Daphnia magna APZ42_016289, Malate dehydrogenase

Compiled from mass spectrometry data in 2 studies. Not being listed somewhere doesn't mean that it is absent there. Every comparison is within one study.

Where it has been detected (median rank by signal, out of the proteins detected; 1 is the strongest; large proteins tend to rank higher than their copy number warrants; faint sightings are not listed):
- whole body: #130 of 4400 (1 study)
- gut: #170 of 5000 (1 study)
- whole organism: #140 of 2300 (1 study)